Title: Peptidyl-prolyl cis-trans isomerase (Ppib) in Mesocricetus auratus

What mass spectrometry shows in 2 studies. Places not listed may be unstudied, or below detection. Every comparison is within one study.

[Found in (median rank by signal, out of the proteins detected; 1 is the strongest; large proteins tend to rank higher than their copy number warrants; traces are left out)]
  BHK-21 cells; rank 21 of 7000 (1 study)
  inferior colliculus; rank 610 of 5000 (1 study)

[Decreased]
  hamster BHK-21 fibroblast cells | 4 °C cold exposure vs 37 °C | 1.5× (n=4)